**Radixin (RDX) in Bos taurus**

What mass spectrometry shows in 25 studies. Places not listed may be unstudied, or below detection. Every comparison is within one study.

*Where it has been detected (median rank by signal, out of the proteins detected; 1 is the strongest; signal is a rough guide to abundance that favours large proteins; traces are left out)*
granulosa cells	#31 of 4100 (1 study)
MDBK cells	#340 of 3100 (1 study)
MDBK cells (Bos taurus with Caprine alphaherpesvirus 1)	#350 of 3100 (1 study)
kidney	#490 of 5200 (1 study)
arcuate nucleus	#630 of 4300 (1 study)
skeletal muscle	#320 of 940 (1 study)
myoblasts	#750 of 4800 (1 study)
anterior pituitary	#720 of 3800 (1 study)
corpus luteum	#520 of 1700 (1 study)
longissimus thoracis muscle	#320 of 600 (1 study)
testis	#910 of 4400 (1 study)
4-6 cell embryo	#560 of 1600 (1 study)
8-12 cell embryo	#610 of 1600 (1 study)
blastocyst	#780 of 2200 (2 studies, 530 to 1000)
liver	#490 of 720 (1 study)
Brie cheese (microbial community with Bos taurus)	#750 of 1400 (1 study)
submandibular gland	#1500 of 3100 (1 study)
cumulus cells	#1300 of 2100 (1 study)
rumen epithelium	#1500 of 3000 (1 study)
endometrial epithelial cells	#1200 of 1700 (1 study)
embryo	#1200 of 1700 (1 study)

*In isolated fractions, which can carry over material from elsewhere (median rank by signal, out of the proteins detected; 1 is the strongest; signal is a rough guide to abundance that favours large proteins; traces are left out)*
lens cortex, insoluble fraction	#98 of 800 (1 study)
uterine fluid, extracellular vesicles	#180 of 2100 (1 study)
rod outer segments, membranes	#240 of 2900 (1 study)
lens cortex, soluble fraction	#140 of 710 (1 study)
seminal plasma, extracellular vesicles	#260 of 1800 (1 study)

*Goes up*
dexamethasone vs none, both with injury plus cytokines — culture medium of knee articular cartilage explants from 1-2-week-old calves — 12x (n=3)

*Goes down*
injury plus cytokines vs untreated — culture medium of knee articular cartilage explants from 1-2-week-old calves — 11x (n=3)
estrous cycle day >18 vs day 13-17 (regression) — corpus luteum of German Fleckvieh dairy cows — 3.5x (n=8)
pregnancy month >7 vs month 1-2 — corpus luteum of German Fleckvieh dairy cows — 1.5x (n=8)
heat inactivation after EV depletion vs no heat inactivation — small extracellular vesicles isolated by ultracentrifugation from foetal bovine serum — 2.2x (n=3)
heat inactivation after EV depletion vs heat inactivation before EV depletion — small extracellular vesicles isolated by ultracentrifugation from foetal bovine serum — 2.5x (n=3)

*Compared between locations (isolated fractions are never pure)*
outer cortex region 1 vs outer cortex region 2 — soluble fraction of lens cortex fiber cells from bovine lenses — 1.6x lower (n=4)
outer cortex region 2 vs inner cortex — insoluble fraction of lens cortex fiber cells from bovine lenses — 4.5x lower (n=4)